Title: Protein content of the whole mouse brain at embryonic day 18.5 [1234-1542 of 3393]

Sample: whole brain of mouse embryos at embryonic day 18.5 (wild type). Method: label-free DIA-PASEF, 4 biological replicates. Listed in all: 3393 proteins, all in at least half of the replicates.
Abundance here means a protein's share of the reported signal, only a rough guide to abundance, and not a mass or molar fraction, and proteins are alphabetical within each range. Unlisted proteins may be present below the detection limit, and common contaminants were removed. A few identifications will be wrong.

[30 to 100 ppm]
- Abcd3 [P55096]
- Abce1 [P61222]
- Abcf2 [Q99LE6]
- Abi2 [P62484]
- Acaa2 [Q8BWT1]
- Acaca [Q5SWU9]
- Acad9 [Q8JZN5]
- Acadl [P51174]
- Acads [Q07417]
- Acot1 [O55137]
- Acsl3 [Q9CZW4]
- Acsl4 [Q9QUJ7]
- Actr10 [Q9QZB7]
- Add3 [Q9QYB5]
- Agap3 [Q8VHH5]
- Ahi1 [Q8K3E5]
- Ak2 [Q9WTP6]
- Aldh1l2 [Q8K009]
- Aldh5a1 [Q8BWF0]
- Aldh7a1 [Q9DBF1]
- Anapc5 [Q8BTZ4]
- Anp32e [P97822]
- Anxa1 [P10107]
- Anxa3 [O35639]
- Ap1g1 [P22892]
- Ap1m1 [P35585]
- Apip [Q9WVQ5]
- Aplp1 [Q03157]
- Apmap [Q9D7N9]
- Arhgdib [Q61599]
- Arih1 [Q9Z1K5]
- Arl2 [Q9D0J4]
- Asns [Q61024]
- Atad1 [Q9D5T0]
- Atg3 [Q9CPX6]
- Atox1 [O08997]
- Atp13a1 [Q9EPE9]
- Atp1b2 [P14231]
- Atp5pb [Q9CQQ7]
- Atpaf1 [Q811I0]
- Bag5 [Q8CI32]
- Bag6 [Q9Z1R2]
- Btf3l4 [Q9CQH7]
- Bub3 [Q9WVA3]
- Cacna2d2 [Q6PHS9]
- Cad [B2RQC6]
- Cadm1 [Q8R5M8]
- Cadps2 [Q8BYR5]
- Camkv [Q3UHL1]
- Ccdc47 [Q9D024]
- Ccdc6 [D3YZP9]
- Cdc5l [Q6A068]
- Cdipt [Q8VDP6]
- Cdv3 [Q4VAA2]
- Cep170b [Q80U49]
- Chchd3 [Q9CRB9]
- Cherp [Q8CGZ0]
- Clasp1 [Q80TV8]
- Clic4 [Q9QYB1]
- Clns1a [Q61189]
- Clstn1 [Q9EPL2]
- Cnn3 [Q9DAW9]
- Cnot1 [Q6ZQ08]
- Coasy [Q9DBL7]
- Col1a1 [P11087]
- Cope [O89079]
- Cops2 [P61202]
- Cops4 [O88544]
- Cops6 [O88545]
- Cpe [Q00493]
- Cpne5 [Q8JZW4]
- Cpne9 [Q1RLL3]
- Cracd [Q5PR69]
- Csnk1a1 [Q8BK63]
- Cst3 [P21460]
- Cstf3 [Q99LI7]
- Ctps1 [P70698]
- Cyb5a [P56395]
- Cyb5b [Q9CQX2]
- Dbt [P53395]
- Decr1 [Q9CQ62]
- Dip2b [Q3UH60]
- Diras1 [Q91Z61]
- Dld [O08749]
- Dlg2 [Q91XM9]
- Dnaja1 [P63037]
- Dnajb6 [O54946]
- Dnajc7 [Q9QYI3]
- Dnajc9 [Q91WN1]
- Dpm1 [O70152]
- Dpy30 [Q99LT0]
- Drg2 [Q9QXB9]
- Dync1i2 [O88487]
- Dynll2 [Q9D0M5]
- Efnb3 [O35393]
- Eif2b5 [Q8CHW4]
- Eif3d [O70194]
- Eif3g [Q9Z1D1]
- Eif3j1/Eif3j2 [Q3UGC7]
- Eif5b [Q05D44]
- Eipr1 [Q8K0G5]
- Elac2 [Q80Y81]
- Elmo1 [Q8BPU7]
- Enoph1 [Q8BGB7]
- Erc1 [Q99MI1]
- Ergic1 [Q9DC16]
- Esyt1 [Q3U7R1]
- Ezr [P26040]
- Faf2 [Q3TDN2]
- Farp1 [F8VPU2]
- Fkbp8 [O35465]
- Fto [Q8BGW1]
- Gdap1 [O88741]
- Gdap1l1 [Q8VE33]
- Gipc1 [Q9Z0G0]
- Gnai1 [B2RSH2]
- Gng7 [Q61016]
- Gria2 [P23819]
- Grm3 [Q9QYS2]
- Gsk3a [Q2NL51]
- Gstm5 [P48774]
- Gtf2a1 [Q99PM3]
- Hadhb [Q99JY0]
- Hbs1l [Q69ZS7]
- Hdhd2 [Q3UGR5]
- Hgs [Q99LI8]
- Hmgcl [P38060]
- Hmgn5 [Q9JL35]
- Hprt1 [P00493]
- Hsdl1 [Q8BTX9]
- Huwe1 [Q7TMY8]
- Ighg2b [P01867]
- Ik [Q9Z1M8]
- Ilk [O55222]
- Impdh2 [P24547]
- Itfg1 [Q99KW9]
- Itgb1 [P09055]
- Ivd [Q9JHI5]
- Jpt2 [Q6PGH2]
- Kalrn [A2CG49]
- Kars1 [Q99MN1]
- Kif21b [Q9QXL1]
- Klc1 [O88447]
- Lamp1 [P11438]
- Lamtor2 [Q9JHS3]
- Lars1 [Q8BMJ2]
- Lingo1 [Q9D1T0]
- Lnpk [Q7TQ95]
- Lonp1 [Q8CGK3]
- Lrpap1 [P55302]
- Madd [Q80U28]
- Map2k4 [P47809]
- Mars1 [Q68FL6]
- Mat2a [Q3THS6]
- Mat2b [Q99LB6]
- Mea1 [Q64327]
- Mecr [Q9DCS3]
- Mogs [Q80UM7]
- Morf4l1 [P60762]
- Mpc2 [Q9D023]
- Mrpl41 [Q9CQN7]
- Mrrf [Q9D6S7]
- Mta2 [Q9R190]
- Mtch1 [Q791T5]
- Mybbp1a [Q7TPV4]
- Myg1 [Q9JK81]
- Naa50 [Q6PGB6]
- Nae1 [Q8VBW6]
- Nasp [Q99MD9]
- Nbea [Q9EPN1]
- Ncdn [Q9Z0E0]
- Ncoa5 [Q91W39]
- Ndrg4 [Q8BTG7]
- Ndufa9 [Q9DC69]
- Ndufb10 [Q9DCS9]
- Ndufb11 [O09111]
- Ndufb4 [Q9CQC7]
- Ndufb7 [Q9CR61]
- Ndufc2 [Q9CQ54]
- Ndufs4 [Q9CXZ1]
- Ndufv1 [Q91YT0]
- Nenf [Q9CQ45]
- Nfib [P97863]
- Nfu1 [Q9QZ23]
- Nherf1 [P70441]
- Nif3l1 [Q9EQ80]
- Nop58 [Q6DFW4]
- Nptn [P97300]
- Nrxn2 [E9Q7X7]
- Nsun2 [Q1HFZ0]
- Nucb1 [Q02819]
- Numa1 [E9Q7G0]
- Ogfr [Q99PG2]
- Osbpl10 [S4R1M9]
- Pacs1 [Q8K212]
- Paip1 [Q8VE62]
- Papss1 [Q60967]
- Pbdc1 [Q9D0B6]
- Pdxk [Q8K183]
- Pfdn1 [Q9CWM4]
- Pfkm [P47857]
- Pgm2 [Q7TSV4]
- Pik3r1 [P26450]
- Pip4k2a [O70172]
- Pitpnc1 [Q8K4R4]
- Plaa [P27612]
- Plppr3 [Q7TPB0]
- Plxna1 [P70206]
- Ppfia3 [P60469]
- Ppm1b [P36993]
- Ppme1 [Q8BVQ5]
- Ppp1r1a [Q9ERT9]
- Ppp2r2a [Q6P1F6]
- Ppp2r5c [Q60996]
- Prkaca [P05132]
- Prkar1a [Q9DBC7]
- Prmt8 [Q6PAK3]
- Prpf8 [Q99PV0]
- Prps1 [Q9D7G0]
- Prrc1 [Q3UPH1]
- Psmd9 [Q9CR00]
- Ptprs [B0V2N1]
- Pycr2 [Q922Q4]
- Rab23 [P35288]
- Rab3c [P62823]
- Rabgap1 [A2AWA9]
- Rac1 [P63001]
- Rad21 [Q61550]
- Ranbp2 [Q9ERU9]
- Rap1gap [A2ALS5]
- Rbm25 [B2RY56]
- Rnf14 [Q9JI90]
- Rnh1 [Q91VI7]
- Rnps1 [Q99M28]
- Rpl30 [P62889]
- Rps11 [P62281]
- Rsu1 [Q01730]
- Scamp1 [Q8K021]
- Scg2 [Q03517]
- Scn2a [B1AWN6]
- Scp2 [P32020]
- Sdha [Q8K2B3]
- Sec11a [Q9R0P6]
- Sec31a [Q3UPL0]
- Septin11 [Q8C1B7]
- Serpina1e [Q00898]
- Sf3a1 [Q8K4Z5]
- Sf3a3 [Q9D554]
- Sf3b1 [Q99NB9]
- Sf3b6 [P59708]
- Sfxn1 [Q99JR1]
- Shmt2 [Q9CZN7]
- Skic8 [Q9ERF3]
- Slc1a4 [O35874]
- Slc25a10 [Q9QZD8]
- Slc25a23 [Q6GQS1]
- Slc2a1 [P17809]
- Smap2 [Q7TN29]
- Smarcb1 [Q9Z0H3]
- Sncg [Q9Z0F7]
- Srcin1 [Q9QWI6]
- Srp54 [P14576]
- Srp68 [Q8BMA6]
- Srprb [P47758]
- Srrm2 [Q8BTI8]
- Srsf5 [O35326]
- Ssr4 [Q62186]
- Stt3a [P46978]
- Stub1 [Q9WUD1]
- Supt16h [Q920B9]
- Syn3 [Q8JZP2]
- Syngr1 [O55100]
- Synj1 [Q8CHC4]
- Tars1 [Q9D0R2]
- Tbcd [Q8BYA0]
- Tbl2 [Q9R099]
- Tenm4 [Q3UHK6]
- Thumpd1 [Q99J36]
- Timm23 [Q9WTQ8]
- Timm50 [Q9D880]
- Tln1 [P26039]
- Tmem132a [Q922P8]
- Tmem263 [Q9DAM7]
- Tmem43 [Q9DBS1]
- Tmem65 [Q4VAE3]
- Tnpo2 [Q99LG2]
- Tollip [Q9QZ06]
- Tpd52l2 [Q9CYZ2]
- Trim3 [Q9R1R2]
- Tsc22d1 [P62500]
- Tsnax [Q9QZE7]
- Ttll12 [Q3UDE2]
- U2af1 [Q9D883]
- Ubap2l [Q80X50]
- Ube3a [O08759]
- Ubr3 [Q5U430]
- Upf1 [Q9EPU0]
- Usp10 [P52479]
- Usp9x [P70398]
- Vars1 [Q9Z1Q9]
- Vps26c [O35075]
- Vps29 [Q9QZ88]
- Vps45 [P97390]
- Vta1 [Q9CR26]
- Vti1b [O88384]
- Wdr77 [Q99J09]
- Wdr82 [Q8BFQ4]
- Zc3h15 [Q3TIV5]
- Znf512 [Q69Z99]